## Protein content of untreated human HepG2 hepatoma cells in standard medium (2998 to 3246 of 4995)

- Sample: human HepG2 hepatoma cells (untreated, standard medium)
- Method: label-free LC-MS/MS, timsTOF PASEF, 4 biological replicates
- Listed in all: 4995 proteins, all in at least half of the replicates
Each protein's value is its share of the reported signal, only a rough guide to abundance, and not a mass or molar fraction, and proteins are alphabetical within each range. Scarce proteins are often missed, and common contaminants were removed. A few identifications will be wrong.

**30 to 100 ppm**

| Gene | Accession | Name |
| --- | --- | --- |
| AARS2 | Q5JTZ9 | Alanine--tRNA ligase, mitochondrial |
| ABI2 | Q9NYB9 | Abl interactor 2 |
| AFTPH | Q6ULP2 | Aftiphilin |
| BPHL | Q86WA6 | Serine hydrolase BPHL |
| CAMSAP3 | Q9P1Y5 | Calmodulin-regulated spectrin-associated protein 3 |
| CCDC97 | Q96F63 | Coiled-coil domain-containing protein 97 |
| CDC123 | O75794 | Translation initiation factor eIF2 assembly protein |
| CNOT9 | Q92600 | CCR4-NOT transcription complex subunit 9 |
| COMMD4 | Q9H0A8 | COMM domain-containing protein 4 |
| CUL7 | Q14999 | Cullin-7 |
| DDX19B | Q9UMR2 | ATP-dependent RNA helicase DDX19B |
| DNAH10 | Q8IVF4 | Dynein axonemal heavy chain 10 |
| EEFSEC | P57772 | Selenocysteine-specific elongation factor |
| EFL1 | Q7Z2Z2 | Elongation factor-like GTPase 1 |
| GCFC2 | P16383 | Intron Large complex component GCFC2 |
| GLMN | Q92990 | Glomulin |
| GTPBP3 | Q969Y2 | 5-taurinomethyluridine-[tRNA] synthase subunit GTPB3, mitochondrial |
| HSD17B8 | Q92506 | (3R)-3-hydroxyacyl-CoA dehydrogenase |
| IMP4 | Q96G21 | U3 small nucleolar ribonucleoprotein protein IMP4 |
| ISCA2 | Q86U28 | Iron-sulfur cluster assembly 2 homolog, mitochondrial |
| KAT7 | O95251 | Histone acetyltransferase KAT7 |
| LARP7 | Q4G0J3 | La-related protein 7 |
| MAGT1 | Q9H0U3 | Dolichyl-diphosphooligosaccharide--protein glycosyltransferase subunit MAGT1 |
| MAP1B | P46821 | Microtubule-associated protein 1B |
| MCCC1 | Q96RQ3 | Methylcrotonoyl-CoA carboxylase subunit alpha, mitochondrial |
| MRPL51 | Q4U2R6 | Large ribosomal subunit protein mL51 |
| MRPS21 | P82921 | Small ribosomal subunit protein bS21m |
| NSA2 | O95478 | Ribosome biogenesis protein NSA2 homolog |
| OVCA2 | Q8WZ82 | Esterase OVCA2 |
| PASK | Q96RG2 | PAS domain-containing serine/threonine-protein kinase |
| PDS5B | Q9NTI5 | Sister chromatid cohesion protein PDS5 homolog B |
| POLR2J | P52435 | DNA-directed RNA polymerase II subunit RPB11-a |
| PXN | P49023 | Paxillin |
| RBM28 | Q9NW13 | RNA-binding protein 28 |
| RCL1 | Q9Y2P8 | RNA 3'-terminal phosphate cyclase-like protein |
| REEP6 | Q96HR9 | Receptor expression-enhancing protein 6 |
| RNASET2 | O00584 | Ribonuclease T2 |
| RNF113A | O15541 | E3 ubiquitin-protein ligase RNF113A |
| SLAIN2 | Q9P270 | SLAIN motif-containing protein 2 |
| SNF8 | Q96H20 | Vacuolar-sorting protein SNF8 |
| SOWAHC | Q53LP3 | Ankyrin repeat domain-containing protein SOWAHC |
| SRA1 | Q9HD15 | Steroid receptor RNA activator 1 |
| SUPT4H1 | P63272 | Transcription elongation factor SPT4 |
| TBK1 | Q9UHD2 | Serine/threonine-protein kinase TBK1 |
| TDP2 | O95551 | Tyrosyl-DNA phosphodiesterase 2 |
| TRAPPC4 | Q9Y296 | Trafficking protein particle complex subunit 4 |
| WASHC2A | Q641Q2 | WASH complex subunit 2A |
| WDR46 | O15213 | WD repeat-containing protein 46 |
| XPOT | O43592 | Exportin-T |
| YES1 | P07947 | Tyrosine-protein kinase Yes |
| ZNF598 | Q86UK7 | E3 ubiquitin-protein ligase ZNF598 |
| ZRANB2 | O95218 | Zinc finger Ran-binding domain-containing protein 2 |

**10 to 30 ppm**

| Gene | Accession | Name |
| --- | --- | --- |
| A1BG | P04217 | Alpha-1B-glycoprotein |
| AAK1 | Q2M2I8 | AP2-associated protein kinase 1 |
| ABCB6 | Q9NP58 | ATP-binding cassette sub-family B member 6 |
| ABRACL | Q9P1F3 | Costars family protein ABRACL |
| ACAD8 | Q9UKU7 | Isobutyryl-CoA dehydrogenase, mitochondrial |
| ACP2 | P11117 | Lysosomal acid phosphatase |
| ACTR10 | Q9NZ32 | Actin-related protein 10 |
| AKR1C4 | P17516 | Aldo-keto reductase family 1 member C4 |
| AKR1D1 | P51857 | Aldo-keto reductase family 1 member D1 |
| AKT1S1 | Q96B36 | Proline-rich AKT1 substrate 1 |
| ALKBH5 | Q6P6C2 | RNA demethylase ALKBH5 |
| AMDHD2 | Q9Y303 | N-acetylglucosamine-6-phosphate deacetylase |
| ANLN | Q9NQW6 | Anillin |
| ARHGEF10L | Q9HCE6 | Rho guanine nucleotide exchange factor 10-like protein |
| ARHGEF7 | Q14155 | Rho guanine nucleotide exchange factor 7 |
| ARL2 | P36404 | ADP-ribosylation factor-like protein 2 |
| ARRB2 | P32121 | Beta-arrestin-2 |
| ASMTL | O95671 | Probable bifunctional dTTP/UTP pyrophosphatase/methyltransferase protein |
| ATAD3B | Q5T9A4 | ATPase family AAA domain-containing protein 3B |
| ATP4A | P20648 | Potassium-transporting ATPase alpha chain 1 |
| BET1 | O15155 | BET1 homolog |
| BLOC1S2 | Q6QNY1 | Biogenesis of lysosome-related organelles complex 1 subunit 2 |
| BLOC1S3 | Q6QNY0 | Biogenesis of lysosome-related organelles complex 1 subunit 3 |
| BMS1 | Q14692 | Ribosome biogenesis protein BMS1 homolog |
| C1orf52 | Q8N6N3 | UPF0690 protein C1orf52 |
| C2orf49 | Q9BVC5 | Ashwin |
| C5orf22 | Q49AR2 | UPF0489 protein C5orf22 |
| CA13 | Q8N1Q1 | Carbonic anhydrase 13 |
| CAPN2 | P17655 | Calpain-2 catalytic subunit |
| CDCA3 | Q99618 | Cell division cycle-associated protein 3 |
| CDK5RAP1 | Q96SZ6 | Mitochondrial tRNA methylthiotransferase CDK5RAP1 |
| CEP131 | Q9UPN4 | Centrosomal protein of 131 kDa |
| CHD4 | Q14839 | Chromodomain-helicase-DNA-binding protein 4 |
| CHEK1 | O14757 | Serine/threonine-protein kinase Chk1 |
| CLASP1 | Q7Z460 | CLIP-associating protein 1 |
| CLCC1 | Q96S66 | Chloride channel CLIC-like protein 1 |
| CLGN | O14967 | Calmegin |
| CLYBL | Q8N0X4 | Citramalyl-CoA lyase, mitochondrial |
| CNNM3 | Q8NE01 | Metal transporter CNNM3 |
| COG8 | Q96MW5 | Conserved oligomeric Golgi complex subunit 8 |
| CPN2 | P22792 | Carboxypeptidase N subunit 2 |
| CPQ | Q9Y646 | Carboxypeptidase Q |
| CPS1 | P31327 | Carbamoyl-phosphate synthase [ammonia], mitochondrial |
| CRYBG1 | Q9Y4K1 | Beta/gamma crystallin domain-containing protein 1 |
| CTDP1 | Q9Y5B0 | RNA polymerase II subunit A C-terminal domain phosphatase |
| CTNNBIP1 | Q9NSA3 | Beta-catenin-interacting protein 1 |
| CUL4B | Q13620 | Cullin-4B |
| CWF19L1 | Q69YN2 | CWF19-like protein 1 |
| D2HGDH | Q8N465 | D-2-hydroxyglutarate dehydrogenase, mitochondrial |
| DAD1 | P61803 | Dolichyl-diphosphooligosaccharide--protein glycosyltransferase subunit DAD1 |
| DCK | P27707 | Deoxycytidine kinase |
| DDX56 | Q9NY93 | Probable ATP-dependent RNA helicase DDX56 |
| DHPS | P49366 | Deoxyhypusine synthase |
| DNAJB12 | Q9NXW2 | DnaJ homolog subfamily B member 12 |
| DNAJC11 | Q9NVH1 | DnaJ homolog subfamily C member 11 |
| DNAJC13 | O75165 | DnaJ homolog subfamily C member 13 |
| DOCK7 | Q96N67 | Dedicator of cytokinesis protein 7 |
| EIF1AY | O14602 | Eukaryotic translation initiation factor 1A, Y-chromosomal |
| EIF2B5 | Q13144 | Translation initiation factor eIF2B subunit epsilon |
| EIF2D | P41214 | Eukaryotic translation initiation factor 2D |
| ELP3 | Q9H9T3 | Elongator complex protein 3 |
| ERMP1 | Q7Z2K6 | Endoplasmic reticulum metallopeptidase 1 |
| F8A1 | P23610 | 40-kDa huntingtin-associated protein |
| FADD | Q13158 | FAS-associated death domain protein |
| FAM3C | Q92520 | Protein FAM3C |
| FBLIM1 | Q8WUP2 | Filamin-binding LIM protein 1 |
| FHL2 | Q14192 | Four and a half LIM domains protein 2 |
| FIS1 | Q9Y3D6 | Mitochondrial fission 1 protein |
| FNBP1L | Q5T0N5 | Formin-binding protein 1-like |
| FNTB | P49356 | Protein farnesyltransferase subunit beta |
| GBA1 | P04062 | Lysosomal acid glucosylceramidase |
| GCAT | O75600 | 2-amino-3-ketobutyrate coenzyme A ligase, mitochondrial |
| GDF15 | Q99988 | Growth/differentiation factor 15 |
| GEMIN8 | Q9NWZ8 | Gem-associated protein 8 |
| GLG1 | Q92896 | Golgi apparatus protein 1 |
| GLTP | Q9NZD2 | Glycolipid transfer protein |
| GLYR1 | Q49A26 | Cytokine-like nuclear factor N-PAC |
| GNG4 | P50150 | Guanine nucleotide-binding protein G(I)/G(S)/G(O) subunit gamma-4 |
| GSDMD | P57764 | Gasdermin-D |
| GSK3B | P49841 | Glycogen synthase kinase-3 beta |
| GSTM2 | P28161 | Glutathione S-transferase Mu 2 |
| GTF2A1 | P52655 | Transcription initiation factor IIA subunit 1 |
| GTPBP1 | O00178 | GTP-binding protein 1 |
| H2AX | P16104 | Histone H2AX |
| HEATR1 | Q9H583 | HEAT repeat-containing protein 1 |
| HELLS | Q9NRZ9 | Lymphoid-specific helicase |
| HNF1A | P20823 | Hepatocyte nuclear factor 1-alpha |
| HOOK3 | Q86VS8 | Protein Hook homolog 3 |
| HSP90AA4P | Q58FG1 | Putative heat shock protein HSP 90-alpha A4 |
| INTS3 | Q68E01 | Integrator complex subunit 3 |
| KIAA1143 | Q96AT1 | Uncharacterized protein KIAA1143 |
| KIF21A | Q7Z4S6 | Kinesin-like protein KIF21A |
| KIN | O60870 | DNA/RNA-binding protein KIN17 |
| LAMP2 | P13473 | Lysosome-associated membrane glycoprotein 2 |
| LIME1 | Q9H400 | Lck-interacting transmembrane adapter 1 |
| MACROD1 | Q9BQ69 | ADP-ribose glycohydrolase MACROD1 |
| MAIP1 | Q8WWC4 | m-AAA protease-interacting protein 1, mitochondrial |
| MAP2K1 | Q02750 | Dual specificity mitogen-activated protein kinase kinase 1 |
| MED4 | Q9NPJ6 | Mediator of RNA polymerase II transcription subunit 4 |
| MGAT1 | P26572 | Alpha-1,3-mannosyl-glycoprotein 2-beta-N-acetylglucosaminyltransferase |
| MOCS2 | O96007 | Molybdopterin synthase catalytic subunit |
| MRPL22 | Q9NWU5 | Large ribosomal subunit protein uL22m |
| MRPS26 | Q9BYN8 | Small ribosomal subunit protein mS26 |
| MRPS6 | P82932 | Small ribosomal subunit protein bS6m |
| MTIF2 | P46199 | Translation initiation factor IF-2, mitochondrial |
| MTMR12 | Q9C0I1 | Myotubularin-related protein 12 |
| MYH9 | P35579 | Myosin-9 |
| NAA25 | Q14CX7 | N-alpha-acetyltransferase 25, NatB auxiliary subunit |
| NANP | Q8TBE9 | N-acylneuraminate-9-phosphatase |
| NDC1 | Q9BTX1 | Nucleoporin NDC1 |
| NDUFAF4 | Q9P032 | NADH dehydrogenase [ubiquinone] 1 alpha subcomplex assembly factor 4 |
| NHERF2 | Q15599 | Na(+)/H(+) exchange regulatory cofactor NHE-RF2 |
| NMD3 | Q96D46 | 60S ribosomal export protein NMD3 |
| NOL10 | Q9BSC4 | Nucleolar protein 10 |
| NR3C1 | P04150 | Glucocorticoid receptor |
| NRAS | P01111 | GTPase NRas |
| NT5C | Q8TCD5 | 5'(3')-deoxyribonucleotidase, cytosolic type |
| NUDT3 | O95989 | Diphosphoinositol polyphosphate phosphohydrolase 1 |
| OBSCN | Q5VST9 | Obscurin |
| OPTN | Q96CV9 | Optineurin |
| OSBPL3 | Q9H4L5 | Oxysterol-binding protein-related protein 3 |
| OSBPL8 | Q9BZF1 | Oxysterol-binding protein-related protein 8 |
| PAAF1 | Q9BRP4 | Proteasomal ATPase-associated factor 1 |
| PEX5 | P50542 | Peroxisomal targeting signal 1 receptor |
| PHACTR4 | Q8IZ21 | Phosphatase and actin regulator 4 |
| PM20D2 | Q8IYS1 | Xaa-Arg dipeptidase |
| POLD1 | P28340 | DNA polymerase delta catalytic subunit |
| POLR3A | O14802 | DNA-directed RNA polymerase III subunit RPC1 |
| PPAN | Q9NQ55 | Suppressor of SWI4 1 homolog |
| PPCS | Q9HAB8 | Phosphopantothenate--cysteine ligase |
| PPP2CB | P62714 | Serine/threonine-protein phosphatase 2A catalytic subunit beta isoform |
| PPP3CA | Q08209 | Protein phosphatase 3 catalytic subunit alpha |
| PRIM1 | P49642 | DNA primase small subunit |
| PTPRA | P18433 | Receptor-type tyrosine-protein phosphatase alpha |
| PUM3 | Q15397 | Pumilio homolog 3 |
| PVR | P15151 | Poliovirus receptor |
| RAB32 | Q13637 | Ras-related protein Rab-32 |
| RAB3IP | Q96QF0 | Rab-3A-interacting protein |
| RABEP2 | Q9H5N1 | Rab GTPase-binding effector protein 2 |
| RABEPK | Q7Z6M1 | Rab9 effector protein with kelch motifs |
| RBKS | Q9H477 | Ribokinase |
| RCC1L | Q96I51 | RCC1-like G exchanging factor-like protein |
| RDH11 | Q8TC12 | Retinol dehydrogenase 11 |
| RECQL | P46063 | ATP-dependent DNA helicase Q1 |
| RNF181 | Q9P0P0 | E3 ubiquitin-protein ligase RNF181 |
| RPF2 | Q9H7B2 | Ribosome production factor 2 homolog |
| RPL22L1 | Q6P5R6 | Ribosomal protein eL22-like |
| RRP8 | O43159 | Ribosomal RNA-processing protein 8 |
| RRP9 | O43818 | U3 small nucleolar RNA-interacting protein 2 |
| RUFY1 | Q96T51 | RUN and FYVE domain-containing protein 1 |
| SELENBP1 | Q13228 | Methanethiol oxidase |
| SEPTIN6 | Q14141 | Septin-6 |
| SEPTIN8 | Q92599 | Septin-8 |
| SERPINB9 | P50453 | Serpin B9 |
| SFT2D3 | Q587I9 | Vesicle transport protein SFT2C |
| SLC19A1 | P41440 | Reduced folate transporter |
| SLC27A4 | Q6P1M0 | Long-chain fatty acid transport protein 4 |
| SLC30A7 | Q8NEW0 | Zinc transporter 7 |
| SMARCA1 | P28370 | SWI/SNF-related matrix-associated actin-dependent regulator of chromatin subfamily A member 1 |
| SMARCC1 | Q92922 | SWI/SNF complex subunit SMARCC1 |
| SNRNP27 | Q8WVK2 | U4/U6.U5 small nuclear ribonucleoprotein 27 kDa protein |
| SORBS3 | O60504 | Vinexin |
| SRSF4 | Q08170 | Serine/arginine-rich splicing factor 4 |
| STIM2 | Q9P246 | Stromal interaction molecule 2 |
| STRN | O43815 | Striatin |
| TAP1 | Q03518 | Antigen peptide transporter 1 |
| TARS2 | Q9BW92 | Threonine--tRNA ligase, mitochondrial |
| TFCP2 | Q12800 | Alpha-globin transcription factor CP2 |
| THOC2 | Q8NI27 | THO complex subunit 2 |
| TIMM10 | P62072 | Mitochondrial import inner membrane translocase subunit Tim10 |
| TM9SF2 | Q99805 | Transmembrane 9 superfamily member 2 |
| TMED4 | Q7Z7H5 | Transmembrane emp24 domain-containing protein 4 |
| TMEM115 | Q12893 | Transmembrane protein 115 |
| TMEM209 | Q96SK2 | Transmembrane protein 209 |
| TMT1B | Q6UX53 | Thiol S-methyltransferase TMT1B |
| TMX4 | Q9H1E5 | Thioredoxin-related transmembrane protein 4 |
| TRAPPC3 | O43617 | Trafficking protein particle complex subunit 3 |
| TRMT11 | Q7Z4G4 | tRNA (guanine(10)-N(2))-methyltransferase TRMT11 |
| TRMT1L | Q7Z2T5 | tRNA (guanine(27)-N(2))-dimethyltransferase |
| TRRAP | Q9Y4A5 | Transformation/transcription domain-associated protein |
| TTC27 | Q6P3X3 | Tetratricopeptide repeat protein 27 |
| TTI1 | O43156 | TELO2-interacting protein 1 homolog |
| UBE2T | Q9NPD8 | Ubiquitin-conjugating enzyme E2 T |
| UBQLN2 | Q9UHD9 | Ubiquilin-2 |
| UQCR10 | Q9UDW1 | Cytochrome b-c1 complex subunit 9 |
| USP8 | P40818 | Ubiquitin carboxyl-terminal hydrolase 8 |
| UTP20 | O75691 | Small subunit processome component 20 homolog |
| VTI1A | Q96AJ9 | Vesicle transport through interaction with t-SNAREs homolog 1A |
| WASH3P | C4AMC7 | Putative WAS protein family homolog 3 |
| WASL | O00401 | Actin nucleation-promoting factor WASL |
| XPO4 | Q9C0E2 | Exportin-4 |
| XRCC4 | Q13426 | DNA repair protein XRCC4 |
| YJU2 | Q9BW85 | Splicing factor YJU2 |
| YRDC | Q86U90 | Threonylcarbamoyl-AMP synthase |
| YTHDF3 | Q7Z739 | YTH domain-containing family protein 3 |
| ZFP36L2 | P47974 | mRNA decay activator protein ZFP36L2 |
| ZNF638 | Q14966 | Zinc finger protein 638 |